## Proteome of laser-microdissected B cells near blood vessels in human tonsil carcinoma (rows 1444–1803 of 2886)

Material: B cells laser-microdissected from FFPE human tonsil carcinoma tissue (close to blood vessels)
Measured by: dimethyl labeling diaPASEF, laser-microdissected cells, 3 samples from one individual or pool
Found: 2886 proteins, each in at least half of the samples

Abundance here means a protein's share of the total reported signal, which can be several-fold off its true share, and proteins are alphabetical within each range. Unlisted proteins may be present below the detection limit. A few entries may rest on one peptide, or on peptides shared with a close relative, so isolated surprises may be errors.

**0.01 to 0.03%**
AARS2 (Alanine--tRNA ligase, mitochondrial); ABCF1 (ATP-binding cassette sub-family F member 1); ABHD11 (sn-1-specific diacylglycerol lipase ABHD11); ACADS (Short-chain specific acyl-CoA dehydrogenase, mitochondrial); ACTR1B (Beta-centractin); ADPRS (ADP-ribosylhydrolase ARH3); AFG3L2 (Mitochondrial inner membrane m-AAA protease component AFG3L2); AGT (Angiotensinogen); AHCTF1 (Protein ELYS); AK3 (GTP:AMP phosphotransferase AK3, mitochondrial); AKR1B10 (Aldo-keto reductase family 1 member B10); ALDH2 (Aldehyde dehydrogenase, mitochondrial); ALDH7A1 (Alpha-aminoadipic semialdehyde dehydrogenase); ALG5 (Dolichyl-phosphate beta-glucosyltransferase).
AMPD3 (AMP deaminase 3); ANXA3 (Annexin A3); AP3D1 (AP-3 complex subunit delta-1); APCS (Serum amyloid P-component); API5 (Apoptosis inhibitor 5); APMAP (Adipocyte plasma membrane-associated protein); AQR (RNA helicase aquarius); ARF4 (ADP-ribosylation factor 4); ARF6 (ADP-ribosylation factor 6); ARHGAP17 (Rho GTPase-activating protein 17); ARHGAP18 (Rho GTPase-activating protein 18); ARHGEF1 (Rho guanine nucleotide exchange factor 1); ARL1 (ADP-ribosylation factor-like protein 1); ARMC1 (Armadillo repeat-containing protein 1).
ASAH1 (Acid ceramidase); ASNS (Asparagine synthetase [glutamine-hydrolyzing]); ATG3 (Ubiquitin-like-conjugating enzyme ATG3); ATP13A1 (Endoplasmic reticulum transmembrane helix translocase); ATP1B3 (Sodium/potassium-transporting ATPase subunit beta-3); ATP6V1C1 (V-type proton ATPase subunit C 1); BABAM1 (BRISC and BRCA1-A complex member 1); BAZ1A (Bromodomain adjacent to zinc finger domain protein 1A); BDH2 (Dehydrogenase/reductase SDR family member 6); C1orf174 (UPF0688 protein C1orf174); CA2 (Carbonic anhydrase 2); CAB39 (Calcium-binding protein 39); CAD (Multifunctional protein CAD); CAMK2D (Calcium/calmodulin-dependent protein kinase type II subunit delta).
CAND1 (Cullin-associated NEDD8-dissociated protein 1); CARS1 (Cysteine--tRNA ligase, cytoplasmic); CAST (Calpastatin); CCAR2 (Cell cycle and apoptosis regulator protein 2); CCDC9 (Coiled-coil domain-containing protein 9); CD109 (CD109 antigen); CD2AP (CD2-associated protein); CFAP298 (Cilia- and flagella-associated protein 298); CHMP1B (Charged multivesicular body protein 1b); CHTOP (Chromatin target of PRMT1 protein); CLINT1 (Clathrin interactor 1); CMTR1 (Cap-specific mRNA (nucleoside-2'-O-)-methyltransferase 1); CNOT1 (CCR4-NOT transcription complex subunit 1); CNP (2',3'-cyclic-nucleotide 3'-phosphodiesterase).
COL6A2 (Collagen alpha-2(VI) chain); COMMD9 (COMM domain-containing protein 9); COPA (Coatomer subunit alpha); COPS5 (COP9 signalosome complex subunit 5); COPS6 (COP9 signalosome complex subunit 6); COX4I1 (Cytochrome c oxidase subunit 4 isoform 1, mitochondrial); CPT2 (Carnitine O-palmitoyltransferase 2, mitochondrial); CRKL (Crk-like protein); CRLF3 (Cytokine receptor-like factor 3); CRYBG1 (Beta/gamma crystallin domain-containing protein 1); CSE1L (Exportin-2); CSNK2B (Casein kinase II subunit beta); CSRP2 (Cysteine and glycine-rich protein 2); CTDSPL2 (CTD small phosphatase-like protein 2).
CTNNA1 (Catenin alpha-1); CTSG (Cathepsin G); CTSS (Cathepsin S); CTSZ (Cathepsin Z); CUL5 (Cullin-5); CYB5A (Cytochrome b5); CYB5R1 (NADH-cytochrome b5 reductase 1); DARS1 (Aspartate--tRNA ligase, cytoplasmic); DDAH1 (N(G),N(G)-dimethylarginine dimethylaminohydrolase 1); DDX19A (ATP-dependent RNA helicase DDX19A); DEF6 (Differentially expressed in FDCP 6 homolog); DES (Desmin); DNAJC10 (DnaJ homolog subfamily C member 10); DNAJC2 (DnaJ homolog subfamily C member 2).
DOK3 (Docking protein 3); DPY30 (Protein dpy-30 homolog); DRAP1 (Dr1-associated corepressor); DRG1 (Developmentally-regulated GTP-binding protein 1); DSTN (Destrin); DTX3L (E3 ubiquitin-protein ligase DTX3L); DTYMK (Thymidylate kinase); DYNLRB1 (Dynein light chain roadblock-type 1); EDC4 (Enhancer of mRNA-decapping protein 4); EHD1 (EH domain-containing protein 1); EIF1AY/EIF1AX (Eukaryotic translation initiation factor 1A, Y-chromosomal); EIF2B3 (Translation initiation factor eIF2B subunit gamma); EIF3H (Eukaryotic translation initiation factor 3 subunit H); EIF4E (Eukaryotic translation initiation factor 4E).
EIF4G2 (Eukaryotic translation initiation factor 4 gamma 2); EMD (Emerin); EML3 (Echinoderm microtubule-associated protein-like 3); ENTPD1 (Ectonucleoside triphosphate diphosphohydrolase 1); EPB41L2 (Band 4.1-like protein 2); EPHX2 (Bifunctional epoxide hydrolase 2); ESD (S-formylglutathione hydrolase); ETV6 (Transcription factor ETV6); EXOC4 (Exocyst complex component 4); EXOSC10 (Exosome complex component 10); EXOSC5 (Exosome complex component RRP46); FADD (FAS-associated death domain protein); FDXR (NADPH:adrenodoxin oxidoreductase, mitochondrial); FIS1 (Mitochondrial fission 1 protein).
FKBP15 (FK506-binding protein 15); FKBP4 (Peptidyl-prolyl cis-trans isomerase FKBP4); FKBP5 (Peptidyl-prolyl cis-trans isomerase FKBP5); FLAD1 (FAD synthase); FLOT1 (Flotillin-1); FLOT2 (Flotillin-2); FRG1 (Protein FRG1); FTH1 (Ferritin heavy chain); FUBP3 (Far upstream element-binding protein 3); GAA (Lysosomal alpha-glucosidase); GABARAPL2 (Gamma-aminobutyric acid receptor-associated protein-like 2); GAK (Cyclin-G-associated kinase); GALK1 (Galactokinase); GART (Trifunctional purine biosynthetic protein adenosine-3).
GBP5 (Guanylate-binding protein 5); GGCT (Gamma-glutamylcyclotransferase); GGH (Gamma-glutamyl hydrolase); GIT1 (ARF GTPase-activating protein GIT1); GPRC5A (Retinoic acid-induced protein 3); GPX1 (Glutathione peroxidase 1); GPX4 (Phospholipid hydroperoxide glutathione peroxidase GPX4); GRHPR (Glyoxylate reductase/hydroxypyruvate reductase); GSDMB (Gasdermin-B); GSDMD (Gasdermin-D); GTF2F1 (General transcription factor IIF subunit 1); GTF2I (General transcription factor II-I); GUCY1A1 (Guanylate cyclase soluble subunit alpha-1); GYS1 (Glycogen [starch] synthase, muscle).
H1-10 (Histone H1.10); HCFC1 (Host cell factor 1); HDDC2 (5'-deoxynucleotidase HDDC2); HDHD5 (Haloacid dehalogenase-like hydrolase domain-containing 5); HDLBP (Vigilin); HEXA (Beta-hexosaminidase subunit alpha); HIBADH (3-hydroxyisobutyrate dehydrogenase, mitochondrial); HSPH1 (Heat shock protein 105 kDa); HTRA2 (Serine protease HTRA2, mitochondrial); IDH3A (Isocitrate dehydrogenase [NAD] subunit alpha, mitochondrial); IFI35 (Interferon-induced 35 kDa protein); IFIT5 (Interferon-induced protein with tetratricopeptide repeats 5); IK (Protein Red); INPP5B (Type II inositol 1,4,5-trisphosphate 5-phosphatase).
INTS1 (Integrator complex subunit 1); INTS13 (Integrator complex subunit 13); IST1 (IST1 homolog); ITGA3 (Integrin alpha-3); KIF2A (Kinesin-like protein KIF2A); KRR1 (KRR1 small subunit processome component homolog); KRT14 (Keratin, type I cytoskeletal 14); KRT80 (Keratin, type II cytoskeletal 80); KTN1 (Kinectin); LAMA5 (Laminin subunit alpha-5); LAMB2 (Laminin subunit beta-2); LAMB3 (Laminin subunit beta-3); LAMC2 (Laminin subunit gamma-2); LARS1 (Leucine--tRNA ligase, cytoplasmic).
LGALS3 (Galectin-3); LNPEP (Leucyl-cystinyl aminopeptidase); LONP1 (Lon protease homolog, mitochondrial); LRPPRC (Leucine-rich PPR motif-containing protein, mitochondrial); LYPLA1 (Acyl-protein thioesterase 1); MAP2K1 (Dual specificity mitogen-activated protein kinase kinase 1); MAP2K3 (Dual specificity mitogen-activated protein kinase kinase 3); MAP3K5 (Mitogen-activated protein kinase kinase kinase 5); MCM5 (DNA replication licensing factor MCM5); MCM6 (DNA replication licensing factor MCM6); MED4 (Mediator of RNA polymerase II transcription subunit 4); MFSD10 (Major facilitator superfamily domain-containing protein 10); MKI67 (Proliferation marker protein Ki-67); MLYCD (Malonyl-CoA decarboxylase, mitochondrial).
MMAB (Corrinoid adenosyltransferase MMAB); MPO (Myeloperoxidase); MRPL19 (Large ribosomal subunit protein bL19m); MSH2 (DNA mismatch repair protein Msh2); MSLN (Mesothelin); MTHFD2 (Bifunctional methylenetetrahydrofolate dehydrogenase/cyclohydrolase, mitochondrial); MTREX (Exosome RNA helicase MTR4); MYG1 (MYG1 exonuclease); MYH11 (Myosin-11); MYO1E (Unconventional myosin-Ie); MYO6 (Unconventional myosin-VI); NAA10 (N-alpha-acetyltransferase 10); NAA15 (N-alpha-acetyltransferase 15, NatA auxiliary subunit); NAB1 (NGFI-A-binding protein 1).
NAPRT (Nicotinate phosphoribosyltransferase); NARS2 (Asparaginyl-tRNA synthetase); NAXE (NAD(P)H-hydrate epimerase); NCKAP1 (Nck-associated protein 1); NDRG1 (Protein NDRG1); NDUFA10 (NADH dehydrogenase [ubiquinone] 1 alpha subcomplex subunit 10, mitochondrial); NDUFA11 (NADH dehydrogenase [ubiquinone] 1 alpha subcomplex subunit 11); NDUFS1 (NADH-ubiquinone oxidoreductase 75 kDa subunit, mitochondrial); NDUFS3 (NADH dehydrogenase [ubiquinone] iron-sulfur protein 3, mitochondrial); NDUFV2 (NADH dehydrogenase [ubiquinone] flavoprotein 2, mitochondrial); NIBAN1 (Protein Niban 1); NID2 (Nidogen-2); NME3 (Nucleoside diphosphate kinase 3); NMI (N-myc-interactor).
NOL6 (Nucleolar protein 6); NOP2 (28S rRNA (cytosine(4447)-C(5))-methyltransferase); NOP9 (Nucleolar protein 9); NPLOC4 (Nuclear protein localization protein 4 homolog); NT5DC1 (5'-nucleotidase domain-containing protein 1); NUDT15 (Nucleotide triphosphate diphosphatase NUDT15); NUP160 (Nuclear pore complex protein Nup160); NUP62 (Nuclear pore glycoprotein p62); OGT (UDP-N-acetylglucosamine--peptide N-acetylglucosaminyltransferase 110 kDa subunit); OLA1 (Obg-like ATPase 1); OSGEP (tRNA N6-adenosine threonylcarbamoyltransferase); PAICS (Bifunctional phosphoribosylaminoimidazole carboxylase/phosphoribosylaminoimidazole succinocarboxamide synthetase); PATL1 (Protein PAT1 homolog 1); PCYT1A (Choline-phosphate cytidylyltransferase A).
PDCD5 (Programmed cell death protein 5); PDIA5 (Protein disulfide-isomerase A5); PDLIM3 (PDZ and LIM domain protein 3); PDS5A (Sister chromatid cohesion protein PDS5 homolog A); PELP1 (Proline-, glutamic acid- and leucine-rich protein 1); PFDN1 (Prefoldin subunit 1); PFDN2 (Prefoldin subunit 2); PGM3 (Phosphoacetylglucosamine mutase); PGM5 (Phosphoglucomutase-like protein 5); PIGS (GPI-anchor transamidase component PIGS); PIP4K2A (Phosphatidylinositol 5-phosphate 4-kinase type-2 alpha); PLBD2 (Putative phospholipase B-like 2); PLG (Plasminogen); PLOD3 (Multifunctional procollagen lysine hydroxylase and glycosyltransferase LH3).
PLPBP (Pyridoxal phosphate homeostasis protein); PLS3 (Plastin-3); PM20D2 (Xaa-Arg dipeptidase); POLDIP3 (Polymerase delta-interacting protein 3); POLR2G (DNA-directed RNA polymerase II subunit RPB7); PPM1B (Protein phosphatase 1B); PPM1G (Protein phosphatase 1G); PPME1 (Protein phosphatase methylesterase 1); PPOX (Protoporphyrinogen oxidase); PPP1R21 (Protein phosphatase 1 regulatory subunit 21); PPP2R5E (Serine/threonine-protein phosphatase 2A 56 kDa regulatory subunit epsilon isoform); PRMT1 (Protein arginine N-methyltransferase 1); PRPF3 (U4/U6 small nuclear ribonucleoprotein Prp3); PRPF38A (Pre-mRNA-splicing factor 38A).
PRPSAP1 (Phosphoribosyl pyrophosphate synthase-associated protein 1); PRRC1 (Protein PRRC1); PSAP (Prosaposin); PSAT1 (Phosphoserine aminotransferase); PSIP1 (PC4 and SFRS1-interacting protein); PSMC1 (26S proteasome regulatory subunit 4); PSMC4 (26S proteasome regulatory subunit 6B); PSMC5 (26S proteasome regulatory subunit 8); PSMD6 (26S proteasome non-ATPase regulatory subunit 6); PSME3 (Proteasome activator complex subunit 3); PTER (N-acetyltaurine hydrolase); PTK2B (Protein-tyrosine kinase 2-beta); PURA (Transcriptional activator protein Pur-alpha); RAB27A (Ras-related protein Rab-27A).
RAB8A (Ras-related protein Rab-8A); RANBP3 (Ran-binding protein 3); RBM12 (RNA-binding protein 12); RBM12B (RNA-binding protein 12B); RFC2 (Replication factor C subunit 2); RFC4 (Replication factor C subunit 4); RHOG (Rho-related GTP-binding protein RhoG); RNASE2 (Non-secretory ribonuclease); RNASEH2C (Ribonuclease H2 subunit C); RNF213 (E3 ubiquitin-protein ligase RNF213); ROCK1 (Rho-associated protein kinase 1); RPAP3 (RNA polymerase II-associated protein 3); RPL13A (Large ribosomal subunit protein uL13); RPL14 (Large ribosomal subunit protein eL14).
RPL17 (Large ribosomal subunit protein uL22); RPL35 (Large ribosomal subunit protein uL29); RPN1 (Dolichyl-diphosphooligosaccharide--protein glycosyltransferase subunit 1); RSU1 (Ras suppressor protein 1); RTF2 (Replication termination factor 2); SAR1B (Small COPII coat GTPase SAR1B); SCARB2 (Lysosome membrane protein 2); SCIN (Scinderin); SCRIB (Protein scribble homolog); SEC24D (Protein transport protein Sec24D); SELENBP1 (Methanethiol oxidase); SEPHS1 (Selenide, water dikinase 1); SEPTIN7 (Septin-7); SERBP1 (SERPINE1 mRNA-binding protein 1).
SF3B2 (Splicing factor 3B subunit 2); SF3B4 (Splicing factor 3B subunit 4); SH3GLB2 (Endophilin-B2); SIN3A (Paired amphipathic helix protein Sin3a); SLC12A9 (Solute carrier family 12 member 9); SLC1A5 (Neutral amino acid transporter B(0)); SLC25A11 (Mitochondrial 2-oxoglutarate/malate carrier protein); SLC25A13 (Electrogenic aspartate/glutamate antiporter SLC25A13, mitochondrial); SLC25A6 (ADP/ATP translocase 3); SLFN5 (Schlafen family member 5); SMC1A (Structural maintenance of chromosomes protein 1A); SMC3 (Structural maintenance of chromosomes protein 3); SMCHD1 (Structural maintenance of chromosomes flexible hinge domain-containing protein 1); SNRPD3 (Small nuclear ribonucleoprotein Sm D3).
SNTB2 (Beta-2-syntrophin); SNX2 (Sorting nexin-2); SNX6 (Sorting nexin-6); SP100 (Nuclear autoantigen Sp-100); SRSF9 (Serine/arginine-rich splicing factor 9); STAU1 (Double-stranded RNA-binding protein Staufen homolog 1); STIM1 (Stromal interaction molecule 1); STIP1 (Stress-induced-phosphoprotein 1); STK10 (Serine/threonine-protein kinase 10); STK25 (Serine/threonine-protein kinase 25); STXBP2 (Syntaxin-binding protein 2); STXBP3 (Syntaxin-binding protein 3); SUPT16H (FACT complex subunit SPT16); SUPT6H (Transcription elongation factor SPT6).
SURF4 (Surfeit locus protein 4); SYK (Tyrosine-protein kinase SYK); SYNE2 (Nesprin-2); TBC1D10C (Carabin); TBC1D17 (TBC1 domain family member 17); TBL3 (Transducin beta-like protein 3); TERF2 (Telomeric repeat-binding factor 2); TFCP2 (Alpha-globin transcription factor CP2); TFRC (Transferrin receptor protein 1); TGFB1I1 (Transforming growth factor beta-1-induced transcript 1 protein); THBS1 (Thrombospondin-1); THOC2 (THO complex subunit 2); THOC3 (THO complex subunit 3); THOC6 (THO complex subunit 6).
TJP1 (Tight junction protein 1); TMEM51 (Transmembrane protein 51); TNKS1BP1 (182 kDa tankyrase-1-binding protein); TP53I3 (Quinone oxidoreductase PIG3); TPR (Nucleoprotein TPR); TRIM56 (E3 ubiquitin-protein ligase TRIM56); TRMT6 (tRNA (adenine(58)-N(1))-methyltransferase non-catalytic subunit TRM6); TUBGCP3 (Gamma-tubulin complex component 3); UBE2D3 (Ubiquitin-conjugating enzyme E2 D3); UBE2J1 (Ubiquitin-conjugating enzyme E2 J1); UBE2M (NEDD8-conjugating enzyme Ubc12); UBQLN1 (Ubiquilin-1); UMPS (Uridine 5'-monophosphate synthase); UPF1 (Regulator of nonsense transcripts 1).
USP9X (Ubiquitin carboxyl-terminal hydrolase 9X); VAC14 (Protein VAC14 homolog); VAPB (Vesicle-associated membrane protein-associated protein B/C); VPS4A (Vacuolar protein sorting-associated protein 4A); VWF (von Willebrand factor); WASHC2C (WASH complex subunit 2C); WRNIP1 (ATPase WRNIP1); XPO1 (Exportin-1); XPO7 (Exportin-7); YARS1 (Tyrosine--tRNA ligase, cytoplasmic).